ARHGEF2 – Rho guanine nucleotide exchange factor 2 in Homo sapiens (entries 1 to 270 of 1080)

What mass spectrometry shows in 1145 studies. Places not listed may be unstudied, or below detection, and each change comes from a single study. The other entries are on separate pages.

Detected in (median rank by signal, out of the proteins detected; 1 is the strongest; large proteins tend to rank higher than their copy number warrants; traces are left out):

• D283 Med cells — #120 of 9600 (1 study)
• HFFF2 cells — #220 of 6700 (1 study)
• PL-21 cells — #220 of 5700 (1 study)
• NCI-H929 cells — #280 of 8500 (1 study)
• UT-7 cells — #230 of 5900 (1 study)
• 1321N1 cells — #350 of 11000 (1 study)
• PLB-985 cells — #290 of 5900 (1 study)
• SKM-1 cells — #320 of 6000 (1 study)
• HEL92.1.7 cells — #340 of 5800 (1 study)
• CHME3 cells — #280 of 3800 (1 study)
• fibroblasts (Homo sapiens with Murine respirovirus) — #400 of 7300 (1 study)
• ML-2 cells — #350 of 5800 (1 study)
• H4 cells — #340 of 5100 (1 study)
• OCI-AML5 cells — #380 of 5900 (1 study)
• metastatic pancreatic ductal adenocarcinoma tumor — #420 of 7000 (1 study)
• UPMD2 cells — #290 of 3200 (1 study)
• THP-1 macrophages (Homo sapiens with Vaccinia virus) — #450 of 7200 (1 study)
• premotor cortex — #320 of 3700 (1 study)
• MD55A3 cells — #470 of 7700 (1 study)
• pleura — #410 of 5500 (1 study)
• CD34+ hematopoietic stem/progenitor cells — #470 of 7000 (1 study)
• TT cells — #500 of 8100 (1 study)
• OCI-AML2 cells — #440 of 6100 (1 study)
• perirhinal cortex — #400 of 4900 (1 study)
• prefrontal cortex — #540 of 8500 (1 study)
• Mono-Mac-6 cells — #450 of 6000 (1 study)
• MDA-MB-231-LM2 cells — #440 of 5600 (1 study)
• SIG-M5 cells — #450 of 5800 (1 study)
• THP-1 cells (Homo sapiens with Semliki Forest virus) — #420 of 4900 (1 study)
• SK-MEL-28 cells — #500 of 7000 (2 studies, 370 to 640)
• vertebra bone marrow — #460 of 5400 (1 study)
• THP-1 cells — #420 of 4400 (20 studies, middle half 340 to 610)
• HFFF2 cells (Homo sapiens with Human betaherpesvirus 5) — #520 of 6800 (1 study)
• MM6 cells — #500 of 5900 (1 study)
• NALM-6 cells — #580 of 8100 (1 study)
• SET-2 cells — #510 of 5900 (1 study)
• U1 cells (Homo sapiens with Human immunodeficiency virus 1) — #540 of 6400 (1 study)
• entorhinal cortex — #470 of 4800 (1 study)
• acute myeloid leukemia cells — #450 of 4300 (1 study)
• COR-L24 cells — #640 of 8500 (1 study)
• Kasumi-1 cells — #500 of 5000 (2 studies, 460 to 530)
• NB4 cells — #500 of 4900 (2 studies)
• Burkitt lymphoma tumor — #500 of 4900 (1 study)
• U-87 MG cells — #520 of 5200 (4 studies, 310 to 1200)
• giant cell tumor of bone cells — #610 of 7000 (1 study)
• KBM-7 cells — #640 of 7500 (1 study)
• OPM-2 cells — #660 of 8100 (1 study)
• EOL-1 cells — #560 of 5900 (1 study)
• TEX cells — #610 of 6800 (1 study)
• CA1 region of hippocampus — #550 of 5300 (1 study)
• TIG-3 cells — #620 of 6700 (1 study)
• hESC-derived organoids — #640 of 7200 (1 study)
• THP-1 cells (Homo sapiens with Mycobacterium marinum) — #430 of 3100 (1 study)
• embryoid bodies — #660 of 7200 (1 study)
• BT-549 cells — #600 of 5900 (4 studies, 440 to 910)
• fibroblasts (Homo sapiens with human cytomegalovirus) — #650 of 6600 (1 study)
• RS4;11 cells — #610 of 5800 (1 study)
• mature monocyte-derived dendritic cells — #490 of 3800 (1 study)
• MOLT-4 cells — #600 of 5600 (2 studies, 370 to 830)
• OCI-AML3 cells — #580 of 5100 (2 studies, 340 to 830)
• NCI-H660 cells — #800 of 9500 (1 study)
• U937 cells — #630 of 5800 (5 studies, 540 to 660)
• mature monocyte-derived dendritic cells (Homo sapiens with human herpesvirus 2) — #520 of 3800 (1 study)
• MM.1S cells — #650 of 5600 (8 studies, middle half 570 to 710)
• 451Lu cells — #540 of 4000 (1 study)
• low-density neutrophils — #490 of 3200 (1 study)
• ME-1 cells — #660 of 5800 (1 study)
• HL-60 cells — #590 of 4600 (6 studies, 180 to 1200)
• GSC456 glioblastoma stem cells — #730 of 7000 (1 study)
• PSN1 cells — #830 of 8900 (1 study)
• HFFF-TERT fibroblasts — #740 of 6900 (2 studies, 420 to 1000)
• monocyte-derived mature dendritic cells (Homo sapiens with Human alphaherpesvirus 2) — #560 of 3900 (1 study)
• AML blasts — #700 of 5800 (2 studies, 610 to 780)
• intermediate monocytes — #600 of 4100 (1 study)
• Huh7 cells (Homo sapiens with SARS coronavirus) — #750 of 6500 (1 study)
• pelvis bone marrow — #700 of 5500 (1 study)
• LPS141 cells — #770 of 6600 (1 study)
• JeKo-1 cells — #710 of 5500 (1 study)
• B cells — #660 of 4900 (2 studies, 290 to 1000)
• lymphoblastoid cells — #580 of 3600 (2 studies, 300 to 850)
• monocyte-derived mature dendritic cells — #600 of 3900 (1 study)
• RPMI-8226 cells — #760 of 6200 (2 studies, 580 to 950)
• HFFF-TERT fibroblasts (Homo sapiens with Vaccinia virus) — #810 of 6900 (2 studies, 450 to 1200)
• iPSC-derived astrocytes (Homo sapiens with JC polyomavirus) — #850 of 7600 (1 study)
• WM-266-4 cells — #490 of 2500 (1 study)
• KG-1 cells — #770 of 6000 (1 study)
• HFFF-TERT fibroblasts (Homo sapiens with Human betaherpesvirus 5) — #830 of 7000 (2 studies, 610 to 1100)
• MDA-MB-468 cells — #790 of 6200 (4 studies, 650 to 1100)
• THP-1 macrophages — #630 of 4000 (10 studies, middle half 480 to 930)
• SK-MEL-147 cells — #900 of 8000 (1 study)
• SUM159PT cells — #760 of 5600 (5 studies, 690 to 1900)
• HEK293 Flp-In cells — #940 of 8400 (1 study)
• SEM cells — #920 of 8100 (1 study)
• RC-K8 cells — #910 of 7800 (1 study)
• Hep3B2.1-7 cells — #840 of 6600 (1 study)
• A375 cells — #800 of 6000 (13 studies, middle half 550 to 1000)
• LM2 cells — #890 of 7400 (1 study)
• 1BR3-hTERT cells — #900 of 7400 (1 study)
• glioma stem cells — #880 of 7000 (3 studies, 860 to 1600)
• OCI-Ly1 cells — #930 of 7900 (1 study)
• KMS-34 cells — #720 of 4700 (1 study)
• HLE-B3 cells — #720 of 4600 (1 study)
• NCH82 cells — #540 of 2600 (1 study)
• LOUCY cells — #640 of 3600 (1 study)
• cultured cancer cells — #990 of 8300 (1 study)
• luminal progenitor cells — #830 of 5800 (1 study)
• RD cells — #960 of 7700 (2 studies, 790 to 1100)
• CD34+ bone marrow cells — #700 of 4100 (1 study)
• melanoma — #950 of 7300 (3 studies, 800 to 2700)
• A673 cells — #860 of 5900 (2 studies, 580 to 1100)
• astrocytes — #700 of 4000 (3 studies, 680 to 1600)
• Jurkat cells — #840 of 5600 (19 studies, middle half 630 to 1000)
• SaOS-2 cells — #820 of 5400 (2 studies, 430 to 1200)
• SD-1 cells — #850 of 5700 (1 study)
• monocyte-derived mature dendritic cells (Homo sapiens with Human alphaherpesvirus 1) — #700 of 3900 (1 study)
• mesangial cells — #930 of 6800 (1 study)
• HCCLM3 cells — #870 of 5800 (1 study)
• Hs 578T cells — #850 of 5600 (2 studies, 620 to 1100)
• peripheral blood leukocytes — #730 of 4100 (1 study)
• Mast97 cells — #1100 of 8700 (1 study)
• iPSC-derived neural cells — #1000 of 8300 (1 study)
• mature monocyte-derived dendritic cells (Homo sapiens with human herpesvirus 1) — #710 of 3800 (1 study)
• cultured breast cell line — #970 of 6900 (1 study)
• DU145 cells — #910 of 6200 (2 studies, 750 to 1100)
• RD cells (Homo sapiens with Enterovirus A71) — #600 of 2600 (1 study)
• osteosarcoma cells — #990 of 7100 (1 study)
• hepatic stellate cells — #940 of 6400 (1 study)
• HFFF-TERT fibroblasts (Homo sapiens with human cytomegalovirus) — #900 of 5800 (1 study)
• trophectoderm-like cells — #1100 of 8600 (1 study)
• Ewing sarcoma xenograft tumors (Homo sapiens with Mus musculus) — #890 of 5600 (1 study)
• peripheral blood AML blasts — #890 of 5500 (1 study)
• BxPC-3 cells — #700 of 3400 (2 studies, 690 to 700)
• B-ALL cells — #510 of 1800 (1 study)
• SNU-C5 cells (Homo sapiens with Escherichia coli) — #1200 of 9100 (1 study)
• kidney tubular epithelial cells — #1200 of 9200 (1 study)
• temporal cortex — #840 of 4800 (2 studies, 750 to 940)
• UPMM2 cells — #670 of 3000 (1 study)
• LP-1 cells — #1100 of 8100 (1 study)
• peripheral blood leukemia cells — #930 of 5600 (3 studies, 900 to 930)
• A-498 cells — #1100 of 7400 (1 study)
• brain microvascular endothelial cells — #860 of 4900 (5 studies, 660 to 2300)
• OCI cells — #660 of 2900 (1 study)
• SCC13 cells — #820 of 4400 (1 study)
• Huh7 cells (Homo sapiens with MERS coronavirus) — #1000 of 6900 (1 study)
• pelvis — #940 of 5400 (1 study)
• SW1990 cells — #1100 of 7000 (1 study)
• UPMM3 cells — #730 of 3200 (1 study)
• bone marrow mesenchymal stromal cells — #900 of 4800 (2 studies, 650 to 1200)
• MOLM-13 cells — #910 of 4800 (4 studies, 460 to 1900)
• peripheral blood mononuclear cells — #1000 of 6100 (4 studies, 480 to 1700)
• WM239A cells — #1100 of 7200 (1 study)
• bone marrow plasma cells — #930 of 4900 (2 studies, 330 to 1500)
• A375R cells — #990 of 5600 (1 study)
• SNU-C5 cells — #1200 of 8000 (1 study)
• MKL-1 cells (Homo sapiens with Merkel cell polyomavirus) — #830 of 3900 (1 study)
• HSMM-C3 cells — #860 of 4100 (1 study)
• tumor — #1100 of 6200 (1 study)
• AC16 cells — #1100 of 6500 (2 studies, 1000 to 1100)
• MUTZ-3 cells — #870 of 4200 (1 study)
• JJN-3 cells — #1200 of 8400 (1 study)
• HaCaT cells (Homo sapiens with Human alphaherpesvirus 1) — #1000 of 5800 (1 study)
• cancer-associated fibroblasts — #1100 of 6700 (2 studies, 830 to 1400)
• hippocampal graft (Homo sapiens with Mus musculus) — #1200 of 7600 (1 study)
• SK-MEL-2 cells — #1100 of 6600 (1 study)
• HT-1080 cells — #960 of 5000 (5 studies, 390 to 2200)
• 92-1 cells — #740 of 2900 (1 study)
• KG-1a cells — #1000 of 6000 (1 study)
• DKFZ-BT40 cells — #1000 of 5600 (1 study)
• K562 cells — #1100 of 5900 (24 studies, middle half 690 to 1300)
• CCRF-CEM cells — #830 of 3600 (1 study)
• KCNR cells — #1300 of 8700 (1 study)
• T-ALL cells — #960 of 4800 (2 studies, 660 to 1200)
• hippocampus — #890 of 4200 (3 studies, 580 to 1300)
• leukemic stem/progenitor cells — #1200 of 7800 (1 study)
• IMR-90 cells — #1200 of 7500 (1 study)
• iPSC-derived endothelial cells — #1100 of 6700 (1 study)
• stem cell-derived cerebral organoids — #1000 of 5600 (1 study)
• iPSC-derived microglia — #1100 of 6500 (3 studies, 1100 to 1500)
• BJ-5ta cells — #1100 of 6400 (1 study)
• fibroblasts — #1100 of 5700 (6 studies, 390 to 2200)
• OVCAR-8 cells — #1100 of 6300 (2 studies, 580 to 1700)
• osteoblasts — #1200 of 7100 (1 study)
• cancer cell lines — #1200 of 6900 (2 studies, 840 to 1500)
• vertebra — #1100 of 5700 (1 study)
• bone marrow leukemic blasts — #660 of 2200 (1 study)
• MO3.13 cells — #630 of 2000 (3 studies, 520 to 1000)
• bone marrow — #890 of 3800 (2 studies, 680 to 1100)
• ReN-derived astrocytes — #690 of 2300 (1 study)
• cerebral cortex — #1100 of 5500 (5 studies, 520 to 2400)
• K029A cells — #1200 of 6600 (1 study)
• iPSC-derived cardioids — #980 of 4600 (1 study)
• liver sinusoidal endothelial cells — #1200 of 6800 (1 study)
• BLM cells — #1300 of 7700 (1 study)
• coronary artery smooth muscle cells — #870 of 3600 (2 studies, 830 to 920)
• mobilized peripheral blood CD34+ cells — #1300 of 8300 (1 study)
• myoblasts — #750 of 2700 (2 studies, 530 to 980)
• LX-2 cells — #1200 of 7300 (2 studies, 860 to 1600)
• P12-ICHIKAWA cells — #840 of 3300 (1 study)
• MEG-01 cells — #1300 of 7300 (2 studies, 1200 to 1300)
• dermal lymphatic endothelial cells — #1000 of 4600 (1 study)
• PEER cells — #850 of 3400 (1 study)
• AMO-1 cells — #920 of 3900 (2 studies, 170 to 1700)
• differentiated neural progenitor cells — #1100 of 5900 (1 study)
• MV4-11 cells — #1200 of 6700 (5 studies, 540 to 1400)
• MAST109 cells — #1400 of 8700 (1 study)
• SU.86.86 cells — #1300 of 7900 (1 study)
• SU-DIPGXIII cells — #770 of 2600 (1 study)
• monocytes (Homo sapiens with Zika virus) — #810 of 2800 (1 study)
• H9 embryonic stem cells — #1000 of 4600 (1 study)
• T2 cells — #1000 of 4700 (1 study)
• dentate gyrus — #1100 of 4900 (1 study)
• GAMG cells — #1300 of 7000 (2 studies, 1200 to 1400)
• hTERT RPE-1 cells — #1300 of 7100 (3 studies, 1000 to 1900)
• monocytes — #830 of 2900 (4 studies, 730 to 1300)
• prostate cancer cells — #1500 of 9600 (1 study)
• KARPAS-45 cells — #890 of 3400 (1 study)
• epithelium overlying fibroblastic foci — #780 of 2500 (1 study)
• sputum — #790 of 2600 (1 study)
• mesenchymal stem cells — #1100 of 4800 (4 studies, 640 to 1600)
• ES-2 cells — #1100 of 4800 (1 study)
• endothelial cells — #1000 of 4300 (1 study)
• H441 cells — #1400 of 7600 (3 studies, 1100 to 1800)
• blood neutrophils — #920 of 3500 (10 studies, middle half 840 to 1100)
• MOLT-16 cells — #910 of 3400 (1 study)
• RERF-LC-KJ cells — #900 of 3300 (1 study)
• OMM2.5 cells — #910 of 3400 (1 study)
• Flp-In 293 cells — #1400 of 7700 (1 study)
• LS180 cells — #1700 of 11000 (1 study)
• medulloblastoma — #1400 of 7700 (2 studies, 980 to 1800)
• patient-derived glioblastoma cells — #1000 of 4100 (1 study)
• macrophages — #970 of 3600 (2 studies, 800 to 1100)
• LM3 cells — #1200 of 5300 (1 study)
• CHP-212 cells — #710 of 1900 (1 study)
• MelJuSo cells — #1200 of 5000 (2 studies, 670 to 1600)
• myoblasts (Homo sapiens with Zika virus) — #930 of 3300 (1 study)
• MEL202 R625G-DEG cells — #1400 of 7900 (1 study)
• SK-HEP-1 cells — #1000 of 3600 (1 study)
• MDA-MB-231 cells — #1100 of 4600 (36 studies, middle half 870 to 1300)
• neutrophils — #890 of 2900 (5 studies, 670 to 1600)
• embryonic stem cells — #1400 of 7200 (5 studies, 660 to 2400)
• H1688 cells — #770 of 2200 (1 study)
• DKFZ-BT66 cells — #1300 of 5700 (1 study)
• NB1 cells — #1500 of 8300 (2 studies, 970 to 2100)
• Ramos cells — #1100 of 4500 (5 studies, 790 to 1800)
• RKO cells — #1200 of 5200 (9 studies, middle half 960 to 1500)
• metastatic tumor — #770 of 2100 (1 study)
• cortical organoids — #1200 of 4900 (4 studies, 980 to 1700)
• exocrine pancreas parenchyma — #1300 of 5900 (1 study)
• OVSAHO cells — #1200 of 5000 (1 study)
• enteroids — #1400 of 6300 (1 study)
• lentoid bodies — #1600 of 8700 (1 study)
• UM-UC-3 cells — #1100 of 4100 (2 studies)
• AML cells — #1300 of 5800 (4 studies, 740 to 1500)
• AC16 cells (Homo sapiens with Severe acute respiratory syndrome coronavirus 2) — #1100 of 4400 (1 study)
• HEL cells — #1300 of 5500 (1 study)
• iPSC-derived cardiac cells — #1400 of 6800 (1 study)
• H1299 cells — #1500 of 7300 (3 studies, 950 to 1900)
• triple-negative breast cancer cells — #830 of 2300 (1 study)
• gastric tumor tissue immune cells — #700 of 1600 (1 study)
• KGN cells — #1100 of 4100 (3 studies, 800 to 1200)
• HFF cells infected with parasites (Toxoplasma gondii with Homo sapiens) — #1100 of 4000 (1 study)
• pluripotent stem cell-derived neurons — #1100 of 4100 (1 study)
• skin fibroblasts — #1100 of 4100 (9 studies, middle half 840 to 2000)
• iPSC-derived myoblasts — #1300 of 5700 (1 study)
• SCaBER cells — #1300 of 5400 (1 study)
• BT40 cells — #1200 of 4600 (1 study)
• NCI-H2030 cells — #1300 of 5600 (2 studies, 1300 to 1400)
• HSB-2 cells — #1000 of 3300 (1 study)
• skull bone marrow — #1200 of 4300 (1 study)
• activated CD4+ T cells — #1000 of 3400 (1 study)